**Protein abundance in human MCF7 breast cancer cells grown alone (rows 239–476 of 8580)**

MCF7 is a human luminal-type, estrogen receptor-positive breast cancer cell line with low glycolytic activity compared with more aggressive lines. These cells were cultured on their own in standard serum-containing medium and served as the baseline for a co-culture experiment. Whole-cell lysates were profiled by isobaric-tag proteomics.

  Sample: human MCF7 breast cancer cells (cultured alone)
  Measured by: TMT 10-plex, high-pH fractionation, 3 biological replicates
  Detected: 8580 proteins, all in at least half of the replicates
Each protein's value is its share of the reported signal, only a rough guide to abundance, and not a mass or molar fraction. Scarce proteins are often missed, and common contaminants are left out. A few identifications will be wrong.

239. NASP – Nuclear autoantigenic sperm protein  620 ppm
240. TPT1 – Translationally-controlled tumor protein  620 ppm
241. RPS10 – Small ribosomal subunit protein eS10  620 ppm
242. SET – Protein SET  620 ppm
243. HNRNPUL2 – Heterogeneous nuclear ribonucleoprotein U-like protein 2  610 ppm
244. RPS4X – Small ribosomal subunit protein eS4, X isoform  610 ppm
245. C1QBP – Complement component 1 Q subcomponent-binding protein, mitochondrial  610 ppm
246. MDH1 – Malate dehydrogenase, cytoplasmic  610 ppm
247. H3-3A – Histone H3.3  610 ppm
248. MACROH2A1 – Core histone macro-H2A.1  610 ppm
249. ESYT1 – Extended synaptotagmin-1  610 ppm
250. PSMC3 – 26S proteasome regulatory subunit 6A  610 ppm
251. PSMC1 – 26S proteasome regulatory subunit 4  600 ppm
252. DHX15 – ATP-dependent RNA helicase DHX15  600 ppm
253. CAPN1 – Calpain-1 catalytic subunit  600 ppm
254. TALDO1 – Transaldolase  600 ppm
255. GTF2I – General transcription factor II-I  590 ppm
256. RPL6 – Large ribosomal subunit protein eL6  590 ppm
257. NAA15 – N-alpha-acetyltransferase 15, NatA auxiliary subunit  590 ppm
258. PTPN1 – Tyrosine-protein phosphatase non-receptor type 1  590 ppm
259. RUVBL2 – RuvB-like 2  590 ppm
260. SMARCA5 – SWI/SNF-related matrix-associated actin-dependent regulator of chromatin subfamily A member 5  590 ppm
261. PTMA – Thymosin alpha-1  590 ppm
262. YBX1 – Y-box-binding protein 1  580 ppm
263. RPS19 – Small ribosomal subunit protein eS19  580 ppm
264. ECHS1 – Enoyl-CoA hydratase, mitochondrial  580 ppm
265. MCM6 – DNA replication licensing factor MCM6  580 ppm
266. SLC3A2 – Amino acid transporter heavy chain SLC3A2  580 ppm
267. PRDX2 – Peroxiredoxin-2  580 ppm
268. PRRC2C – Protein PRRC2C  580 ppm
269. DIAPH1 – Protein diaphanous homolog 1  570 ppm
270. SUPT16H – FACT complex subunit SPT16  570 ppm
271. ILF2 – Interleukin enhancer-binding factor 2  570 ppm
272. NOMO2 – BOS complex subunit NOMO2  570 ppm
273. PDCD11 – Protein RRP5 homolog  570 ppm
274. MCM4 – DNA replication licensing factor MCM4  570 ppm
275. RAB11A – Ras-related protein Rab-11A  570 ppm
276. PSMC2 – 26S proteasome regulatory subunit 7  570 ppm
277. MCM2 – DNA replication licensing factor MCM2  570 ppm
278. OPA1 – Dynamin-like GTPase OPA1, mitochondrial  570 ppm
279. TAGLN2 – Transgelin-2  570 ppm
280. ACIN1 – Apoptotic chromatin condensation inducer in the nucleus  570 ppm
281. SLC25A3 – Solute carrier family 25 member 3  570 ppm
282. GART – Trifunctional purine biosynthetic protein adenosine-3  560 ppm
283. HEATR1 – HEAT repeat-containing protein 1  560 ppm
284. GFPT1 – Glutamine--fructose-6-phosphate aminotransferase [isomerizing] 1  560 ppm
285. PAICS – Bifunctional phosphoribosylaminoimidazole carboxylase/phosphoribosylaminoimidazole succinocarboxamide synthetase  560 ppm
286. MCM3 – DNA replication licensing factor MCM3  560 ppm
287. MYBBP1A – Myb-binding protein 1A  560 ppm
288. CAP1 – Adenylyl cyclase-associated protein 1  560 ppm
289. USP7 – Ubiquitin carboxyl-terminal hydrolase 7  560 ppm
290. NSUN2 – RNA cytosine C(5)-methyltransferase NSUN2  550 ppm
291. SRSF1 – Serine/arginine-rich-splicing factor 1  550 ppm
292. KIAA0368 – Proteasome-associated protein ECM29 homolog  550 ppm
293. RPL10A – Large ribosomal subunit protein uL1  550 ppm
294. OLA1 – Obg-like ATPase 1  550 ppm
295. TMED10 – Transmembrane emp24 domain-containing protein 10  550 ppm
296. IMPDH2 – Inosine-5'-monophosphate dehydrogenase 2  550 ppm
297. PITRM1 – Presequence protease, mitochondrial  540 ppm
298. ADAR – Double-stranded RNA-specific adenosine deaminase  540 ppm
299. AP2A1 – AP-2 complex subunit alpha-1  540 ppm
300. TOMM40 – Mitochondrial import receptor subunit TOM40 homolog  540 ppm
301. IDH1 – Isocitrate dehydrogenase [NADP] cytoplasmic  540 ppm
302. RAB1B – Ras-related protein Rab-1B  540 ppm
303. RAB7A – Ras-related protein Rab-7a  540 ppm
304. USP14 – Ubiquitin carboxyl-terminal hydrolase 14  540 ppm
305. PPL – Periplakin  540 ppm
306. CPNE3 – Copine-3  540 ppm
307. DNMT1 – DNA (cytosine-5)-methyltransferase 1  540 ppm
308. GSPT1 – Eukaryotic peptide chain release factor GTP-binding subunit ERF3A  540 ppm
309. PPA1 – Inorganic pyrophosphatase  540 ppm
310. CS – Citrate synthase, mitochondrial  540 ppm
311. COPG1 – Coatomer subunit gamma-1  530 ppm
312. LONP1 – Lon protease homolog, mitochondrial  530 ppm
313. TARS1 – Threonine--tRNA ligase 1, cytoplasmic  530 ppm
314. PUF60 – Poly(U)-binding-splicing factor PUF60  530 ppm
315. BASP1 – Brain acid soluble protein 1  530 ppm
316. LAP3 – Cytosol aminopeptidase  530 ppm
317. FUS – RNA-binding protein FUS  530 ppm
318. H2BC13 – Histone H2B type 1-L  530 ppm
319. HNRNPR – Heterogeneous nuclear ribonucleoprotein R  530 ppm
320. PRKCSH – Glucosidase 2 subunit beta  530 ppm
321. CAD – Multifunctional protein CAD  530 ppm
322. RSL1D1 – Ribosomal L1 domain-containing protein 1  530 ppm
323. HNRNPD – Heterogeneous nuclear ribonucleoprotein D0  520 ppm
324. STAT1 – Signal transducer and activator of transcription 1-alpha/beta  520 ppm
325. DDX1 – ATP-dependent RNA helicase DDX1  520 ppm
326. AKAP9 – A-kinase anchor protein 9  520 ppm
327. KARS1 – Lysine--tRNA ligase  520 ppm
328. ACO2 – Aconitate hydratase, mitochondrial  520 ppm
329. FLNC – Filamin-C  520 ppm
330. RPL7 – Large ribosomal subunit protein uL30  510 ppm
331. GPD2 – Glycerol-3-phosphate dehydrogenase, mitochondrial  510 ppm
332. RTN4 – Reticulon-4  510 ppm
333. GMPS – GMP synthase [glutamine-hydrolyzing]  510 ppm
334. POR – NADPH--cytochrome P450 reductase  510 ppm
335. RDX – Radixin  510 ppm
336. PSMD3 – 26S proteasome non-ATPase regulatory subunit 3  510 ppm
337. TCOF1 – Treacle protein  510 ppm
338. RBMX – RNA-binding motif protein, X chromosome  510 ppm
339. BAZ1B – Tyrosine-protein kinase BAZ1B  510 ppm
340. FTSJ3 – pre-rRNA 2'-O-ribose RNA methyltransferase FTSJ3  510 ppm
341. CKAP4 – Cytoskeleton-associated protein 4  510 ppm
342. UNC45A – Protein unc-45 homolog A  510 ppm
343. LMNB2 – Lamin B2, isoform CRA_a  510 ppm
344. ARF5 – ADP-ribosylation factor 5  500 ppm
345. MDN1 – Midasin  500 ppm
346. ASS1 – Argininosuccinate synthase  500 ppm
347. PHB2 – Prohibitin-2  500 ppm
348. GEMIN5 – Gem-associated protein 5  500 ppm
349. KHSRP – Far upstream element-binding protein 2  490 ppm
350. AGR2 – Anterior gradient protein 2 homolog  490 ppm
351. MYO1B – Unconventional myosin-Ib  490 ppm
352. LDHB – L-lactate dehydrogenase B chain  490 ppm
353. KYNU – Kynureninase  490 ppm
354. NSF – Vesicle-fusing ATPase  490 ppm
355. ACADVL – Very long-chain specific acyl-CoA dehydrogenase, mitochondrial  490 ppm
356. ANP32A – Acidic leucine-rich nuclear phosphoprotein 32 family member A  490 ppm
357. TRIM25 – E3 ubiquitin/ISG15 ligase TRIM25  490 ppm
358. NAT10 – RNA cytidine acetyltransferase  490 ppm
359. SMC4 – Structural maintenance of chromosomes protein 4  490 ppm
360. YARS1 – Tyrosine--tRNA ligase, cytoplasmic  490 ppm
361. CALU – Calumenin  480 ppm
362. SFN – 14-3-3 protein sigma  480 ppm
363. PDIA6 – Protein disulfide-isomerase A6  480 ppm
364. APEX1 – DNA repair nuclease/redox regulator APEX1  480 ppm
365. BZW1 – eIF5-mimic protein 2  480 ppm
366. TPM1 – Tropomyosin alpha-1 chain  480 ppm
367. RAB10 – Ras-related protein Rab-10  480 ppm
368. THRAP3 – Thyroid hormone receptor-associated protein 3  480 ppm
369. ACTR3 – Actin-related protein 3  480 ppm
370. ALDH18A1 – Delta-1-pyrroline-5-carboxylate synthase  470 ppm
371. NHERF1 – Na(+)/H(+) exchange regulatory cofactor NHE-RF1  470 ppm
372. ARCN1 – Archain 1, isoform CRA_a  470 ppm
373. ANXA5 – Annexin A5  470 ppm
374. EIF3C – Eukaryotic translation initiation factor 3 subunit C  470 ppm
375. FUBP1 – Far upstream element-binding protein 1  470 ppm
376. SMC2 – Structural maintenance of chromosomes protein 2  470 ppm
377. PFN1 – Profilin-1  470 ppm
378. NQO1 – NAD(P)H dehydrogenase [quinone] 1  470 ppm
379. WDR1 – WD repeat-containing protein 1  470 ppm
380. VARS1 – Valine--tRNA ligase  470 ppm
381. SDHA – Succinate dehydrogenase [ubiquinone] flavoprotein subunit, mitochondrial  470 ppm
382. RPS15A – Small ribosomal subunit protein uS8  470 ppm
383. ITPR3 – Inositol 1,4,5-trisphosphate-gated calcium channel ITPR3  470 ppm
384. ASCC3 – Activating signal cointegrator 1 complex subunit 3  470 ppm
385. SMARCA4 – SWI/SNF-related matrix-associated actin-dependent regulator of chromatin subfamily A member 4  470 ppm
386. PHB1 – Prohibitin 1  470 ppm
387. TOMM70 – Mitochondrial import receptor subunit TOM70  470 ppm
388. RPS6 – Small ribosomal subunit protein eS6  470 ppm
389. CAPZB – Capping protein (Actin filament) muscle Z-line, beta, isoform CRA_d  460 ppm
390. UBA2 – SUMO-activating enzyme subunit 2  460 ppm
391. APRT – Adenine phosphoribosyltransferase  460 ppm
392. DARS1 – Aspartate--tRNA ligase, cytoplasmic  460 ppm
393. XRN2 – 5'-3' exoribonuclease 2  460 ppm
394. IPO5 – Importin-5  460 ppm
395. PSMC5 – 26S proteasome regulatory subunit 8  460 ppm
396. RPS8 – Small ribosomal subunit protein eS8  460 ppm
397. OGDH – 2-oxoglutarate dehydrogenase complex component E1  460 ppm
398. RPL13 – Large ribosomal subunit protein eL13  460 ppm
399. RAD50 – DNA repair protein RAD50  460 ppm
400. RTCB – RNA-splicing ligase RtcB homolog  460 ppm
401. ETF1 – Eukaryotic peptide chain release factor subunit 1  460 ppm
402. ABCE1 – ATP-binding cassette sub-family E member 1  460 ppm
403. CACYBP – Calcyclin-binding protein  460 ppm
404. AIFM1 – Apoptosis-inducing factor 1, mitochondrial  460 ppm
405. GTPBP4 – GTP-binding protein 4  460 ppm
406. IARS2 – Isoleucine--tRNA ligase, mitochondrial  460 ppm
407. PPP2R1A – Serine/threonine-protein phosphatase 2A 65 kDa regulatory subunit A alpha isoform  450 ppm
408. PRPF6 – Pre-mRNA-processing factor 6  450 ppm
409. PCBP1 – Poly(rC)-binding protein 1  450 ppm
410. MCM7 – DNA replication licensing factor MCM7  450 ppm
411. DDX23 – Probable ATP-dependent RNA helicase DDX23  450 ppm
412. SEPTIN9 – Septin-9  450 ppm
413. PSMD1 – 26S proteasome non-ATPase regulatory subunit 1  450 ppm
414. SRRT – Serrate RNA effector molecule homolog  450 ppm
415. EIF2S1 – Eukaryotic translation initiation factor 2 subunit 1  450 ppm
416. PCNA – Proliferating cell nuclear antigen  450 ppm
417. TMPO – Lamina-associated polypeptide 2, isoform alpha  450 ppm
418. MTREX – Exosome RNA helicase MTR4  450 ppm
419. GLG1 – Golgi apparatus protein 1  450 ppm
420. TPM3 – Tropomyosin alpha-3 chain  450 ppm
421. ERP29 – Endoplasmic reticulum resident protein 29  450 ppm
422. GARS1 – Glycine--tRNA ligase  450 ppm
423. SF3A1 – Splicing factor 3A subunit 1  450 ppm
424. DLD – Dihydrolipoyl dehydrogenase, mitochondrial  450 ppm
425. NUP205 – Nuclear pore complex protein Nup205  440 ppm
426. EEF1B2 – Elongation factor 1-beta  440 ppm
427. EIF4G2 – Eukaryotic translation initiation factor 4 gamma 2  440 ppm
428. CLIC1 – Chloride intracellular channel protein 1  440 ppm
429. CTTN – Src substrate cortactin  440 ppm
430. LRRC59 – Leucine-rich repeat-containing protein 59  440 ppm
431. GTF3C1 – General transcription factor 3C polypeptide 1  440 ppm
432. RPSA – Small ribosomal subunit protein uS2  430 ppm
433. VDAC2 – Non-selective voltage-gated ion channel VDAC2  430 ppm
434. SMARCC2 – SWI/SNF complex subunit SMARCC2  430 ppm
435. IDE – Insulin-degrading enzyme  430 ppm
436. NUDC – Nuclear migration protein nudC  430 ppm
437. BCLAF1 – Bcl-2-associated transcription factor 1  430 ppm
438. PRPF40A – Pre-mRNA-processing factor 40 homolog A  430 ppm
439. NAMPT – Nicotinamide phosphoribosyltransferase  430 ppm
440. UPF1 – Regulator of nonsense transcripts 1  430 ppm
441. UTP20 – Small subunit processome component 20 homolog  430 ppm
442. MSH6 – DNA mismatch repair protein Msh6  430 ppm
443. HCFC1 – HCF N-terminal chain 5  430 ppm
444. DDX18 – ATP-dependent RNA helicase DDX18  430 ppm
445. CDC37 – Hsp90 co-chaperone Cdc37  430 ppm
446. SRP54 – Signal recognition particle subunit SRP54  430 ppm
447. PSMC4 – 26S proteasome regulatory subunit 6B  430 ppm
448. SERPINH1 – Serpin H1  420 ppm
449. NOP58 – Nucleolar protein 58  420 ppm
450. DCTN1 – Uncharacterized protein  420 ppm
451. HARS1 – Histidine--tRNA ligase, cytoplasmic  420 ppm
452. CLIP1 – CAP-Gly domain-containing linker protein 1  420 ppm
453. TRIP11 – Thyroid receptor-interacting protein 11  420 ppm
454. YWHAG – 14-3-3 protein gamma  420 ppm
455. CNOT1 – CCR4-NOT transcription complex subunit 1  420 ppm
456. AHSA1 – Activator of 90 kDa heat shock protein ATPase homolog 1  420 ppm
457. CCDC47 – PAT complex subunit CCDC47  420 ppm
458. SART1 – U4/U6.U5 tri-snRNP-associated protein 1  420 ppm
459. PSMD6 – 26S proteasome non-ATPase regulatory subunit 6  420 ppm
460. PTBP1 – Polypyrimidine tract-binding protein 1  420 ppm
461. PPP1R12A – Protein phosphatase 1 regulatory subunit 12A  410 ppm
462. RPLP2 – Large ribosomal subunit protein P2  410 ppm
463. NUP210 – Nuclear pore membrane glycoprotein 210  410 ppm
464. FLII – Protein flightless-1 homolog  410 ppm
465. RAN – GTP-binding nuclear protein Ran  410 ppm
466. MTHFD1L – MTHFD1L protein  410 ppm
467. RIF1 – Telomere-associated protein RIF1  410 ppm
468. SRRM2 – Serine/arginine repetitive matrix protein 2  410 ppm
469. ATAD2 – ATPase family AAA domain-containing protein 2  410 ppm
470. PSMA5 – Proteasome subunit alpha type-5  410 ppm
471. HDAC1 – Histone deacetylase 1  410 ppm
472. MYO1C – Unconventional myosin-Ic  400 ppm
473. SRP68 – Signal recognition particle subunit SRP68  400 ppm
474. MTDH – Protein LYRIC  400 ppm
475. NOP2 – 28S rRNA (cytosine(4447)-C(5))-methyltransferase  400 ppm
476. ST13 – Hsc70-interacting protein  400 ppm